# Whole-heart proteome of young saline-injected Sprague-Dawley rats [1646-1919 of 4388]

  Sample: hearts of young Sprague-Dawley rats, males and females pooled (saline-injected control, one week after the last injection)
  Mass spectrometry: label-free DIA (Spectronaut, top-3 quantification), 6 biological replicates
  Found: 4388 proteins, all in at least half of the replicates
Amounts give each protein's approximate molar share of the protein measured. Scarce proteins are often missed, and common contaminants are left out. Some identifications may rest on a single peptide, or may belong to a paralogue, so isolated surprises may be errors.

Symbol	Name	Share (ppm)
Eloc	Elongin-C	33
Pdap1	28 kDa heat- and acid-stable phosphoprotein	33
Dnaja4	DnaJ (Hsp40) homolog, subfamily A, member 4	33
Nup62	Nuclear pore glycoprotein p62	33
Armc1	Armadillo repeat-containing protein 1	33
Rbm14	RNA binding motif protein 4	33
Gpd2	Glycerol-3-phosphate dehydrogenase, mitochondrial	33
Gnas	Guanine nucleotide-binding protein G(s) subunit alpha	33
Rras	Ras-related protein R-Ras	33
Ddx6	Probable ATP-dependent RNA helicase DDX6	33
Tsfm	Elongation factor Ts, mitochondrial	33
Cr2		33
Serpina10	Protein Z-dependent protease inhibitor	33
Tmx4	Thioredoxin-related transmembrane protein 4	33
Dhrs7c	Dehydrogenase/reductase SDR family member 7C	33
Rpl10	Large ribosomal subunit protein uL16	33
Tmlhe	Trimethyllysine dioxygenase, mitochondrial	33
Cdx2	Caudal type homeo box 2	33
Uap1l1	UDP-N-acetylhexosamine pyrophosphorylase-like protein 1	33
F1LZY6		33
Rpl24	Large ribosomal subunit protein eL24	33
Adrm1	Proteasomal ubiquitin receptor ADRM1	33
Uso1	General vesicular transport factor p115	33
Myo7a	Myosin VIIA	33
Trim9	E3 ubiquitin-protein ligase TRIM9	33
Csnk2a1	Casein kinase II subunit alpha	32
Cnpy2	Canopy FGF signaling regulator 2	32
Plcb4	1-phosphatidylinositol 4,5-bisphosphate phosphodiesterase	32
F9	Coagulation factor IX	32
Lsm2	LSM2 homolog, U6 small nuclear RNA and mRNA degradation associated	32
Lama5	Laminin subunit alpha-5	32
Septin9	Septin-9	32
Pbxip1	Pre-B-cell leukemia transcription factor-interacting protein 1	32
Lgalsl	Galectin	32
Hnrnpr	Heterogeneous nuclear ribonucleoprotein Q	32
Vps26b	VPS26 retromer complex component B	32
Echdc2	Enoyl CoA hydratase domain containing 2	32
Orm1	Orosomucoid 1	32
Manf	Arginine-rich, mutated in early stage tumors (Predicted), isoform CRA_b	32
Fxr2	Fxr2 protein	32
Pfn2	Profilin	32
Cdc37	Hsp90 co-chaperone Cdc37	32
Ppbp		32
Iars		32
Rbm3	RNA-binding protein 3	32
Copa	Coatomer subunit alpha	32
Ptpmt1	Phosphatidylglycerophosphatase and protein-tyrosine phosphatase 1	32
Mrps7	Small ribosomal subunit protein uS7m	32
Tiam1		32
Gstz1	Maleylacetoacetate isomerase	32
Smim26	Small integral membrane protein 26	32
Msra	Mitochondrial peptide methionine sulfoxide reductase	32
Sf3b2	Splicing factor 3b, subunit 2	32
Limch1	LIM and calponin homology domains 1	32
Pfas		31
Mat2b	Methionine adenosyltransferase 2 subunit beta	31
Rps15	Small ribosomal subunit protein uS19	31
Xpnpep3	Xaa-Pro aminopeptidase	31
Dap3	Small ribosomal subunit protein mS29	31
Ecm1	Extracellular matrix protein 1	31
Cntfr	Ciliary neurotrophic factor receptor subunit alpha	31
Dsg2	Desmoglein 2	31
Lypla2	Acyl-protein thioesterase 2	31
Ric1	Protein RIC1 homolog	31
Nhlrc2	NHL repeat-containing protein 2	31
Hdgf	Hepatoma-derived growth factor	31
Mecr	Enoyl-[acyl-carrier-protein] reductase, mitochondrial	31
Rps27a	Ubiquitin-ribosomal protein eS31 fusion protein	31
Txnip	Thioredoxin-interacting protein	31
Nit1		31
Q6MG12	Uncharacterized protein C6orf136 homolog	31
Zbtb8os	Protein archease	31
Eif3f	Eukaryotic translation initiation factor 3 subunit F	31
Mrpl50		31
Sardh	Sarcosine dehydrogenase, mitochondrial	31
Diablo	Diablo IAP-binding mitochondrial protein	31
Bub3	BUB3 mitotic checkpoint protein	31
Tprkb	EKC/KEOPS complex subunit TPRKB	31
Cdv3	Carnitine deficiency-associated gene expressed in ventricle 3	31
Mrps24	Mitochondrial ribosomal protein S24	31
Ethe1		31
Rab2a	small monomeric GTPase	31
Trim28	Transcription intermediary factor 1-beta	31
Mrpl19	Large ribosomal subunit protein bL19m	31
Arl3	ADP ribosylation factor like GTPase 3	31
Rps23	Small ribosomal subunit protein uS12	31
Txlnb	Taxilin beta	31
Por	NADPH--cytochrome P450 reductase	31
Dguok	Deoxyguanosine kinase	31
Lmnb2	Lamin B2	30
Ddx17	RNA helicase	30
Chmp2a		30
Sin3a	Paired amphipathic helix protein Sin3a	30
Map2k3	mitogen-activated protein kinase kinase	30
Cbr4	3-oxoacyl-[acyl-carrier-protein] reductase	30
Pm20d2	Xaa-Arg dipeptidase	30
Scaf8	SR-related CTD-associated factor 8	30
Icam2	Intercellular adhesion molecule 2	30
Snx9		30
Sh3bgrl	SH3 domain-binding glutamic acid-rich-like protein	30
Usp9x	ubiquitinyl hydrolase 1	30
Nubp1	Cytosolic Fe-S cluster assembly factor NUBP1	30
Atat1	Alpha-tubulin N-acetyltransferase 1	30
Arf5	ADP-ribosylation factor 5	30
Cdk18	Cyclin-dependent kinase 18	30
Mmab	Metabolism of cobalamin associated B	30
Fblim1	Filamin-binding LIM protein 1	30
Maob	Amine oxidase [flavin-containing] B	29
Coro1c	Coronin	29
Upp1	Uridine phosphorylase	29
Stub1	E3 ubiquitin-protein ligase CHIP	29
Atp6v1a	V-type proton ATPase catalytic subunit A	29
Pin1	Peptidyl-prolyl cis-trans isomerase	29
Psme2	Proteasome activator complex subunit 2	29
Fkbp2	peptidylprolyl isomerase	29
Tinagl1		29
Dync1li2	Dynein light intermediate chain	29
M6pr	Cation-dependent mannose-6-phosphate receptor	29
Gpt	Alanine aminotransferase 1	29
Serpina6	Corticosteroid-binding globulin	29
Sgta	Small glutamine-rich tetratricopeptide repeat-containing protein alpha	29
Ghitm	Growth hormone-inducible transmembrane protein	29
Msi2	Musashi RNA-binding protein 2	29
Pdlim4	PDZ and LIM domain protein 4	29
Ube2r2	E2 ubiquitin-conjugating enzyme	29
Ate1	Arginyl-tRNA--protein transferase 1	29
Copb2	Coatomer subunit beta'	29
Etf1	Eukaryotic peptide chain release factor subunit 1	29
Puf60	Poly(U)-binding-splicing factor PUF60	29
Aamdc	Mth938 domain-containing protein	29
Yars1	Tyrosyl-tRNA synthetase 1	29
Atox1	Copper transport protein ATOX1	29
G6pdx	Glucose-6-phosphate 1-dehydrogenase	29
Mrpl21	Large ribosomal subunit protein bL21m	29
Cryz	Quinone oxidoreductase	29
Pdk3		29
B0BNC9	Quinone oxidoreductase-like protein 2	29
Tomm70	Mitochondrial import receptor subunit TOM70	29
Cox20		29
Acp6	Acid phosphatase 6, lysophosphatidic	29
Cttn		29
Pcnp	PEST proteolytic signal-containing nuclear protein	29
Tppp	Tubulin polymerization-promoting protein	29
Ube2i	SUMO-conjugating enzyme UBC9	29
Top1		29
Fdxr	NADPH:adrenodoxin oxidoreductase, mitochondrial	28
Acot11	Acyl-coenzyme A thioesterase 11	28
Cttn	Src substrate cortactin	28
Nars1	Asparagine--tRNA ligase, cytoplasmic	28
Upf1	Regulator of nonsense transcripts 1	28
Prpf19	Pre-mRNA-processing factor 19	28
Sars2	Serine--tRNA ligase, mitochondrial	28
Qng1	Queuosine 5'-phosphate N-glycosylase/hydrolase	28
Atp6v1g1	V-type proton ATPase subunit G	28
Them7	Thioesterase superfamily member 7	28
Sec24d	Sec24d protein	28
Alyref	Aly/REF export factor	28
Mrpl18		28
Nhp2		28
L3hypdh		28
Atp6v1f	V-type proton ATPase subunit F	28
Ubac1	Ubiquitin-associated domain-containing protein 1	28
Ephx2	Bifunctional epoxide hydrolase 2	28
Nudt5	ADP-sugar pyrophosphatase	28
Acly	ATP-citrate synthase	28
Map1a	Microtubule-associated protein 1A	28
Ccdc51	Coiled-coil domain containing 51	28
Srrm2	Serine/arginine repetitive matrix 2	28
Actl6b	Actin-like protein 6B	28
Hras	GTPase HRas	28
Psmd9	26S proteasome non-ATPase regulatory subunit 9	28
Prkag2	Protein kinase AMP-activated non-catalytic subunit gamma 2	28
Bag2	BAG family molecular chaperone regulator 2	28
Bola1	BolA-like protein 1	28
Cyfip1	Cytoplasmic FMR1-interacting protein	28
Azgp1		28
Erp44		28
Strap	Serine-threonine kinase receptor-associated protein	28
M0R6W5		28
Csnk2b		28
Mrpl38	Large ribosomal subunit protein mL38	28
Tnxb	Tnxb protein	28
Ndel1	Nuclear distribution protein nudE-like 1	28
Ppp1r2	Protein phosphatase inhibitor 2	27
Ube2k	Ubiquitin-conjugating enzyme E2K	27
Cnn3	Calponin-3	27
Acaa1a	3-ketoacyl-CoA thiolase A, peroxisomal	27
Plcd1	Phosphoinositide phospholipase C	27
Rab24	RAB24, member RAS oncogene family	27
Dmtn	Dematin actin binding protein	27
Serpinf1	Serine (Or cysteine) peptidase inhibitor, clade F, member 1	27
Sptbn4	Spectrin, beta, non-erythrocytic 4	27
Ap3b1		27
Prkab1	5'-AMP-activated protein kinase subunit beta-1	27
Col6a6	Collagen type VI alpha 6 chain	27
Gsr		27
Htra2	Serine protease HTRA2, mitochondrial	27
Fam185a		27
Copg1	Coatomer subunit gamma-1	27
Pabpn1	Polyadenylate-binding protein 2	27
Nit1	Deaminated glutathione amidase	27
Rpl18a	Large ribosomal subunit protein eL20	27
Rpl18	Large ribosomal subunit protein eL18	27
Mfge8		27
Dhrs11	Dehydrogenase/reductase SDR family member 11	27
Snapin	SNARE-associated protein Snapin	27
Ruvbl2	RuvB-like helicase	27
Lrrfip1	Leucine-rich repeat flightless-interacting protein 1	27
Cacybp	Calcyclin-binding protein	27
Mtm1	Myotubularin	27
Akap12	A-kinase anchor protein 12	27
Tmem70	Transmembrane protein 70	27
Dcps	m7GpppX diphosphatase	27
C1h19orf12	Similar to human chromosome 19 open reading frame 12	27
Klkb1		27
Kyat1	Kynurenine aminotransferase 1	27
Agrn	Agrin	27
Pdcd6	Programmed cell death protein 6	27
Gps1	G protein pathway suppressor 1	27
Ctsa		27
Gsta1	Glutathione S-transferase	27
Pgp	Glycerol-3-phosphate phosphatase	26
Comtd1	Catechol-O-methyltransferase domain containing 1	26
Phospho1	Phosphoethanolamine/phosphocholine phosphatase	26
Rlc-a	Myosin regulatory light chain RLC-A	26
Pnpt1	Polyribonucleotide nucleotidyltransferase 1, mitochondrial	26
Napg	Gamma-soluble NSF attachment protein	26
Maip1	m-AAA protease-interacting protein 1, mitochondrial	26
Scamp3	Secretory carrier-associated membrane protein	26
Map3k20	Mitogen-activated protein kinase kinase kinase 20	26
Eif3e	Eukaryotic translation initiation factor 3 subunit E	26
Pdia4	Protein disulfide-isomerase A4	26
Pptc7	Protein phosphatase	26
Rbm38	RNA-binding protein 38	26
Nek7	Serine/threonine-protein kinase Nek7	26
Rdh13	NADP-retinol dehydrogenase	26
Pdxp	Chronophin	26
Copz1	Coatomer subunit zeta	26
Rpl35	Large ribosomal subunit protein uL29	26
Aimp2	Aminoacyl tRNA synthase complex-interacting multifunctional protein 2	26
Sf1	Splicing factor 1	26
Lamp1	Lysosome-associated membrane glycoprotein 1	26
Prepl	Prolyl endopeptidase-like	26
Inpp1		26
Mrpl13	Mitochondrial ribosomal protein L13	26
Map7d1	MAP7 domain containing 1	26
Usp15	Ubiquitin carboxyl-terminal hydrolase	26
Rps29	Small ribosomal subunit protein uS14	26
Selenop	Selenoprotein P	26
Mars1	Methionine--tRNA ligase, cytoplasmic	26
Prep	Prolyl endopeptidase	26
Smpdl3a	Cyclic GMP-AMP phosphodiesterase SMPDL3A	26
Tbce	Tubulin-specific chaperone E	26
Metap2	Methionine aminopeptidase 2	26
Syn2	Synapsin II	26
Ppp1r13b	Protein phosphatase 1, regulatory subunit 13B	26
Upf1		26
Mcrip2	MAPK regulated co-repressor interacting protein 2	26
Mt-cyb	Cytochrome b	26
Erlin2	Erlin-2	26
Homer1	Homer protein homolog 1	26
Pam16	Presequence translocase associated motor 16	26
Nae1		26
Mix23	Protein MIX23	25
Nudc	Nuclear migration protein nudC	25
Fbll1	Fibrillarin-like 1	25
Hgs	Hepatocyte growth factor-regulated tyrosine kinase substrate	25
Mrpl46	Large ribosomal subunit protein mL46	25
Pitpna	Phosphatidylinositol transfer protein alpha isoform	25
Czib	CXXC motif containing zinc binding protein	25
Wasl	Actin nucleation-promoting factor WASL	25
Caprin1		25
Clpx	ATP-dependent clpX-like chaperone, mitochondrial	25
Hyi	Putative hydroxypyruvate isomerase	25